Abundant proteins in Cupriavidus necator H16 cells from H2/CO2 gas fermentation (1 to 235 of 471)

Cupriavidus necator H16 is a soil bacterium that can grow autotrophically by oxidising hydrogen and fixing carbon dioxide through the Calvin cycle. It stores surplus carbon as the polyester poly-3-hydroxybutyrate (PHB). Here, cells pre-grown on fructose were cultivated in stirred bioreactors fed hydrogen and carbon dioxide at 8:1, 3:1 or 1:1 ratios with air, and sampled at the start, after one day and after seven days. The gas ratio and sampling day of this particular sample are not known.

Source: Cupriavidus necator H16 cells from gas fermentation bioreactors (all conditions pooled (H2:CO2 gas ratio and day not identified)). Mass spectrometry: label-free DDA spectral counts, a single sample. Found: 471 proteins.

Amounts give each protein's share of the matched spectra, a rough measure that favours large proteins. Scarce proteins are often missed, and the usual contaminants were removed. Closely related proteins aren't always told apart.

| rank | gene | description | amount (%) |
| --- | --- | --- | --- |
| 1 | groL | Chaperonin GroEL | 5.9 |
| 2 | phaP | Granule protein PhaP | 3.3 |
| 3 | tufB | Elongation factor Tu | 1.9 |
| 4 | phbA | Beta-ketothiolase | 1.6 |
| 5 | cbbL | Ribulose bisphosphate carboxylase large chain | 1.6 |
| 6 | DDK22_21240 | Fructose-1,6-bisphosphate aldolase | 1.4 |
| 7 | dnaK | Chaperone protein DnaK | 1.2 |
| 8 | atpD | ATP synthase subunit beta | 1.2 |
| 9 | rpsA | 30S ribosomal protein S1 | 1.1 |
| 10 | BJN34_04595 | Electron transfer flavoprotein subunit beta | 1 |
| 11 | fusA | Elongation factor G | 1 |
| 12 | epd | Glyceraldehyde-3-phosphate dehydrogenase | 1 |
| 13 | cbxSP | Ribulose bisphosphate carboxylase small subunit | 0.89 |
| 14 | atpA | ATP synthase subunit alpha | 0.87 |
| 15 | rpoC | DNA-directed RNA polymerase subunit beta' | 0.84 |
| 16 | tig | Trigger factor | 0.84 |
| 17 | rplD | Large ribosomal subunit protein uL4 | 0.81 |
| 18 | sucC | Succinate--CoA ligase | 0.8 |
| 19 | sucD | Succinate--CoA ligase | 0.78 |
| 20 | gapA | Glyceraldehyde-3-phosphate dehydrogenase | 0.78 |
| 21 | rpoB | DNA-directed RNA polymerase subunit beta | 0.74 |
| 22 | mdh | Malate dehydrogenase | 0.72 |
| 23 | rplF | Large ribosomal subunit protein uL6 | 0.7 |
| 24 | CNECB9_2370066 | DUF2059 domain-containing protein | 0.69 |
| 25 | DDK22_09380 | Branched-chain amino acid ABC transporter substrate-binding protein | 0.65 |
| 26 | fbp | Fructose-1,6-bisphosphatase class 1 | 0.65 |
| 27 | DDK22_37375 | Flagellin | 0.62 |
| 28 | eno | Enolase | 0.62 |
| 29 | rpoA | DNA-directed RNA polymerase subunit alpha | 0.61 |
| 30 | CNECB9_5300024 | ABC transport system permease protein | 0.61 |
| 31 | acnA | Aconitate hydratase | 0.61 |
| 32 | Q2Z1B7 | BraC protein | 0.61 |
| 33 | pnp | Polyribonucleotide nucleotidyltransferase | 0.57 |
| 34 | ilvC | Ketol-acid reductoisomerase (NADP(+)) | 0.56 |
| 35 | BJN34_07005 | Pyruvate dehydrogenase E1 component | 0.56 |
| 36 | rplB | Large ribosomal subunit protein uL2 | 0.56 |
| 37 | DDK22_26900 | Peptidyl-prolyl cis-trans isomerase | 0.54 |
| 38 | DDK22_01800 | Uncharacterized protein | 0.53 |
| 39 | BJN34_16190 | Branched chain amino acid ABC transporter substrate-binding protein | 0.53 |
| 40 | hupB | HU family DNA-binding protein | 0.53 |
| 41 | rpsG | Small ribosomal subunit protein uS7 | 0.52 |
| 42 | CNECB9_4160002 | DNA starvation/stationary phase protection protein | 0.52 |
| 43 | yggG | Putative peptidase | 0.49 |
| 44 | rplA | Large ribosomal subunit protein uL1 | 0.49 |
| 45 | BJN34_31395 | Phosphoribulokinase | 0.49 |
| 46 | BJN34_10395 | Phosphoenolpyruvate synthase | 0.47 |
| 47 | DDK22_15155 | Dihydrolipoyllysine-residue succinyltransferase component of 2-oxoglutarate dehydrogenase complex | 0.47 |
| 48 | CNECB9_4280002 | Extra-cytoplasmic solute receptor | 0.47 |
| 49 | DDK22_24650 | Universal stress protein | 0.47 |
| 50 | BJN34_11900 | Glutamine synthetase | 0.45 |
| 51 | CNECB9_3630003 | Extra-cytoplasmic solute receptor | 0.44 |
| 52 | hupA | DNA-binding protein HU-alpha | 0.44 |
| 53 | DDK22_34385 | ABC transporter permease | 0.43 |
| 54 | DDK22_36675 | Acetyl-CoA C-acyltransferase | 0.41 |
| 55 | DDK22_13145 | Electron transfer flavoprotein subunit alpha | 0.39 |
| 56 | rpsB | Small ribosomal subunit protein uS2 | 0.39 |
| 57 | rplP | Large ribosomal subunit protein uL16 | 0.39 |
| 58 | pgk | Phosphoglycerate kinase | 0.39 |
| 59 | maeB | Putative fused malic enzyme oxidoreductase putative phosphotransacetylase | 0.37 |
| 60 | rplQ | Large ribosomal subunit protein bL17 | 0.37 |
| 61 | pdhL | Dihydrolipoyl dehydrogenase | 0.36 |
| 62 | glcG | Heme-binding protein | 0.36 |
| 63 | DDK22_21250 | ATP-dependent Clp protease ATP-binding subunit | 0.36 |
| 64 | DDK22_05470 | GTP-binding protein | 0.35 |
| 65 | BJN34_07310 | Beta-ketoacyl-ACP reductase | 0.35 |
| 66 | BJN34_21845 | Methyl-accepting chemotaxis protein | 0.34 |
| 67 | rplJ | Large ribosomal subunit protein uL10 | 0.34 |
| 68 | infB | Translation initiation factor IF-2 | 0.34 |
| 69 | rplL | Large ribosomal subunit protein bL12 | 0.34 |
| 70 | cbbBc | CbbBc | 0.32 |
| 71 | ssb | Single-stranded DNA-binding protein | 0.32 |
| 72 | CNECB9_1670004 | Purine-binding protein BAB2_0673 | 0.32 |
| 73 | carB | Carbamoyl phosphate synthase large chain | 0.31 |
| 74 | futA | Iron uptake protein A1 | 0.31 |
| 75 | acrA | Multidrug efflux system | 0.31 |
| 76 | gcvP | Glycine dehydrogenase (decarboxylating) | 0.31 |
| 77 | sdhA | Succinate dehydrogenase flavoprotein subunit | 0.3 |
| 78 | rpsD | Small ribosomal subunit protein uS4 | 0.3 |
| 79 | rpsH | Small ribosomal subunit protein uS8 | 0.3 |
| 80 | rplV | Large ribosomal subunit protein uL22 | 0.3 |
| 81 | atpC | ATP synthase epsilon chain | 0.3 |
| 82 | DDK22_26680 | LIPOPROTEIN | 0.28 |
| 83 | rpmF | Large ribosomal subunit protein bL32 | 0.28 |
| 84 | rpe | Ribulose-phosphate 3-epimerase | 0.28 |
| 85 | rplO | Large ribosomal subunit protein uL15 | 0.28 |
| 86 | DDK22_15150 | 2-oxoglutarate dehydrogenase E1 component | 0.28 |
| 87 | BJN34_03245 | Universal stress protein UspA | 0.27 |
| 88 | tolB | Tol-Pal system protein TolB | 0.27 |
| 89 | CNECB9_770016 | Outer membrane chaperone Skp | 0.27 |
| 90 | rplY | Large ribosomal subunit protein bL25 | 0.27 |
| 91 | rpsO | Small ribosomal subunit protein uS15 | 0.27 |
| 92 | argJ | Arginine biosynthesis bifunctional protein ArgJ | 0.26 |
| 93 | rpsK | Small ribosomal subunit protein uS11 | 0.25 |
| 94 | fda | Fructose-1,6-bisphosphate aldolase | 0.25 |
| 95 | rplX | Large ribosomal subunit protein uL24 | 0.25 |
| 96 | csp | Cold shock-like protein CspA | 0.25 |
| 97 | orf2 | Orf2 protein | 0.25 |
| 98 | ftsA | Cell division protein FtsA | 0.25 |
| 99 | DDK22_07540 | NADP-dependent malic enzyme | 0.25 |
| 100 | guaB | Inosine-5'-monophosphate dehydrogenase | 0.25 |
| 101 | DDK22_26970 | Outer membrane protein assembly factor BamC | 0.25 |
| 102 | atoB | Acetyl-CoA acetyltransferase | 0.25 |
| 103 | CNECB9_2480022 | PIN domain-containing protein | 0.25 |
| 104 | DDK22_29465 | NAD-dependent succinate-semialdehyde dehydrogenase | 0.25 |
| 105 | rplC | Large ribosomal subunit protein uL3 | 0.23 |
| 106 | CNECB9_920005 | Uncharacterized protein | 0.23 |
| 107 | ctaC | Cytochrome c oxidase subunit 2 | 0.23 |
| 108 | rpsE | Small ribosomal subunit protein uS5 | 0.23 |
| 109 | rpsN | Small ribosomal subunit protein uS14 | 0.23 |
| 110 | tsf | Elongation factor Ts | 0.22 |
| 111 | glnK | P-II family nitrogen regulator | 0.22 |
| 112 | CNECB9_1320003 | Probable periplasmic serine endoprotease DegP-like | 0.22 |
| 113 | secA | Protein translocase subunit SecA | 0.22 |
| 114 | groES | Co-chaperonin GroES | 0.22 |
| 115 | DDK22_21870 | Catalase | 0.22 |
| 116 | rpsJ | Small ribosomal subunit protein uS10 | 0.22 |
| 117 | rplE | Large ribosomal subunit protein uL5 | 0.22 |
| 118 | CNECB9_800004 | peptidylprolyl isomerase | 0.22 |
| 119 | tktA | Transketolase | 0.22 |
| 120 | clpP | ATP-dependent Clp protease proteolytic subunit | 0.21 |
| 121 | rpiA | Ribose-5-phosphate isomerase A | 0.21 |
| 122 | panD | Aspartate 1-decarboxylase | 0.21 |
| 123 | fumA | Fumarate hydratase class I | 0.21 |
| 124 | rpmC | Large ribosomal subunit protein uL29 | 0.21 |
| 125 | ykgM | Large ribosomal subunit protein bL31B | 0.21 |
| 126 | rplS | Large ribosomal subunit protein bL19 | 0.21 |
| 127 | DDK22_14335 | Uncharacterized protein | 0.21 |
| 128 | DDK22_27695 | Periplasmic chaperone PpiD | 0.21 |
| 129 | cpoB | Cell division coordinator CpoB | 0.21 |
| 130 | prs | Ribose-phosphate pyrophosphokinase | 0.19 |
| 131 | BJN34_06995 | DNA-binding response regulator | 0.19 |
| 132 | pdxH | Pyridoxine/pyridoxamine 5'-phosphate oxidase | 0.19 |
| 133 | odhL | Dihydrolipoyl dehydrogenase | 0.19 |
| 134 | nusG | Transcription termination/antitermination protein NusG | 0.19 |
| 135 | DDK22_01850 | oligopeptidase A | 0.19 |
| 136 | CNECB9_260009 | Universal stress protein | 0.19 |
| 137 | DDK22_15125 | sn-glycerol-3-phosphate-binding periplasmic protein UgpB | 0.19 |
| 138 | nusA | Transcription termination/antitermination protein NusA | 0.18 |
| 139 | purM | Phosphoribosylformylglycinamidine cyclo-ligase | 0.18 |
| 140 | rpsP | Small ribosomal subunit protein bS16 | 0.18 |
| 141 | DDK22_22140 | Thiol:disulfide interchange protein | 0.18 |
| 142 | CNECB9_2000006 | ABC transport system permease protein | 0.18 |
| 143 | rpmD | Large ribosomal subunit protein uL30 | 0.18 |
| 144 | hbdH | D-beta-hydroxybutyrate dehydrogenase | 0.18 |
| 145 | murA | UDP-N-acetylglucosamine 1-carboxyvinyltransferase | 0.18 |
| 146 | rne | Ribonuclease E | 0.18 |
| 147 | CNECB9_1160008 | ABC transport system permease protein | 0.18 |
| 148 | rplM | Large ribosomal subunit protein uL13 | 0.17 |
| 149 | BJN34_10805 | Lipoprotein | 0.17 |
| 150 | DDK22_08585 | Glutamate/aspartate ABC transporter substrate-binding protein | 0.17 |
| 151 | DDK22_31050 | Alkyl hydroperoxide reductase C | 0.17 |
| 152 | rpmG | Large ribosomal subunit protein bL33 | 0.17 |
| 153 | BJN34_04255 | Thioredoxin reductase | 0.17 |
| 154 | groEL | Chaperonin GroEL | 0.17 |
| 155 | CNECB9_2840002 | Periplasmic tricarboxylate binding receptor (TctC) | 0.17 |
| 156 | BJN34_06960 | DUF1488 domain-containing protein | 0.17 |
| 157 | ccoP | Cbb3-type cytochrome c oxidase subunit | 0.17 |
| 158 | cbxXC | Protein CbxX, chromosomal | 0.17 |
| 159 | BJN34_16690 | NAD(P) transhydrogenase subunit alpha part 1 | 0.17 |
| 160 | recA | Protein RecA | 0.17 |
| 161 | bamB | Outer membrane protein assembly factor BamB | 0.16 |
| 162 | secB | Protein-export protein SecB | 0.16 |
| 163 | BJN34_18485 | Cytochrome c4 | 0.16 |
| 164 | rplI | Large ribosomal subunit protein bL9 | 0.16 |
| 165 | aceF | Acetyltransferase component of pyruvate dehydrogenase complex | 0.16 |
| 166 | CNECB9_880013 | TonB-dependent receptor plug domain-containing protein | 0.16 |
| 167 | adk | Adenylate kinase | 0.16 |
| 168 | mls | Malate synthase | 0.16 |
| 169 | BJN34_10135 | Aldehyde dehydrogenase family protein | 0.16 |
| 170 | DDK22_23705 | NADH-quinone oxidoreductase | 0.16 |
| 171 | CNECB9_3730027 | Predicted Zn-dependent peptidase | 0.16 |
| 172 | DDK22_29095 | DUF5666 domain-containing protein | 0.16 |
| 173 | DDK22_06580 | Protein-tyrosine-phosphatase | 0.16 |
| 174 | BJN34_19900 | Efflux pump membrane transporter | 0.14 |
| 175 | fliY | Cystine transporter subunit periplasmic-binding component of ABC superfamily | 0.14 |
| 176 | DDK22_32845 | Tripartite tricarboxylate transporter substrate binding protein | 0.14 |
| 177 | bamA | Outer membrane protein assembly factor BamA | 0.14 |
| 178 | rpsC | Small ribosomal subunit protein uS3 | 0.14 |
| 179 | CNECB9_220019 | Peptidoglycan binding domain-containing protein | 0.14 |
| 180 | BJN34_06025 | Putative NADH dehydrogenase/NAD(P)H nitroreductase BJN34_06025 | 0.14 |
| 181 | BJN34_13765 | 3-oxoacyl-[acyl-carrier-protein] reductase | 0.14 |
| 182 | sdhB | Succinate dehydrogenase iron-sulfur subunit | 0.14 |
| 183 | rho | Transcription termination factor Rho | 0.14 |
| 184 | BJN34_06425 | Aspartokinase | 0.14 |
| 185 | BJN34_13755 | 3-oxoacyl-[acyl-carrier-protein] synthase 2 | 0.14 |
| 186 | CNECB9_860008 | Uncharacterized YceI-like periplasmic protein | 0.14 |
| 187 | BJN34_15185 | DUF883 domain-containing protein | 0.14 |
| 188 | atpG | ATP synthase gamma chain | 0.14 |
| 189 | minD | Septum site-determining protein MinD | 0.14 |
| 190 | CNECB9_1490008 | Peroxiredoxin-like protein DDB_G0282517, mitochondrial | 0.14 |
| 191 | DDK22_27555 | 3-hydroxyacyl-CoA dehydrogenase | 0.13 |
| 192 | smc | Chromosome partition protein Smc | 0.13 |
| 193 | gatA | Glutamyl-tRNA(Gln) amidotransferase subunit A | 0.13 |
| 194 | DDK22_19910 | Phosphomannomutase/phosphoglucomutase | 0.13 |
| 195 | pyk | Pyruvate kinase | 0.13 |
| 196 | CNECB9_1570003 | DUF3613 domain-containing protein | 0.13 |
| 197 | rpsI | Small ribosomal subunit protein uS9 | 0.13 |
| 198 | gcvH | Glycine cleavage system H protein | 0.13 |
| 199 | DDK22_26920 | Inositol-1-monophosphatase | 0.13 |
| 200 | metZ | O-succinylhomoserine sulfhydrylase | 0.13 |
| 201 | DDK22_18160 | Aminotransferase class I/II-fold pyridoxal phosphate-dependent enzyme | 0.13 |
| 202 | argG | Argininosuccinate synthase | 0.13 |
| 203 | CNECB9_5320004 | H-NS-like DNA-binding protein | 0.13 |
| 204 | rplN | Large ribosomal subunit protein uL14 | 0.13 |
| 205 | rplR | Large ribosomal subunit protein uL18 | 0.13 |
| 206 | DDK22_28000 | DNA-binding protein | 0.13 |
| 207 | DDK22_27155 | Short chain dehydrogenase | 0.12 |
| 208 | hflK | Protein HflK | 0.12 |
| 209 | BJN34_06390 | Peptidyl-prolyl cis-trans isomerase | 0.12 |
| 210 | rplK | Large ribosomal subunit protein uL11 | 0.12 |
| 211 | DDK22_26895 | Peptidyl-prolyl cis-trans isomerase | 0.12 |
| 212 | dksA | RNA polymerase-binding transcription factor DksA | 0.12 |
| 213 | purA | Adenylosuccinate synthetase | 0.12 |
| 214 | DDK22_13810 | Pilus assembly protein FimV | 0.12 |
| 215 | Q6EC21 | PHA-granule associated protein 4 | 0.12 |
| 216 | infC | Translation initiation factor IF-3 | 0.12 |
| 217 | gltA | Citrate synthase | 0.12 |
| 218 | DDK22_23890 | DNA-binding response regulator | 0.12 |
| 219 | CNECB9_1340057 | Soluble lytic murein transglycosylase | 0.12 |
| 220 | takP | Alpha-keto acid-binding periplasmic protein TakP | 0.12 |
| 221 | DDK22_09860 | Molybdopterin adenylyltransferase | 0.12 |
| 222 | DDK22_09285 | Cytochrome c5 family protein | 0.12 |
| 223 | pckG | Phosphoenolpyruvate carboxykinase | 0.12 |
| 224 | BJN34_11815 | Cytochrome-c oxidase, cbb3-type subunit II | 0.12 |
| 225 | ahpD | Alkyl hydroperoxide reductase AhpD | 0.12 |
| 226 | yfgD | Arsenate reductase | 0.12 |
| 227 | sodB | Superoxide dismutase | 0.12 |
| 228 | glnS | Glutamine--tRNA ligase | 0.12 |
| 229 | CNECB9_5430051 | Electron transfer flavoprotein-ubiquinone oxidoreductase | 0.12 |
| 230 | DDK22_21470 | Branched-chain amino acid ABC transporter substrate-binding protein | 0.1 |
| 231 | CNECB9_5460042 | Nitrous-oxide reductase | 0.1 |
| 232 | rplW | Large ribosomal subunit protein uL23 | 0.1 |
| 233 | coaD | Phosphopantetheine adenylyltransferase | 0.1 |
| 234 | DDK22_24870 | Homoserine dehydrogenase | 0.1 |
| 235 | gyrA | DNA gyrase subunit A | 0.1 |

Besides the chaperonin GroEL and translation factors, the most abundant proteins include the phasin PhaP, which coats PHB granules, and the PHB pathway's beta-ketothiolase. Calvin cycle enzymes also rank high: both RuBisCO subunits, phosphoribulokinase, fructose-1,6-bisphosphatase and aldolase. These enzymes are made constitutively, including during growth on organic substrates, and the last two also serve general sugar metabolism, so their abundance does not by itself show CO2 fixation. Values are percentage shares of all spectra in a pooled sample, not amounts. Spectral counts favour large, abundant proteins, so ranks further down are approximate.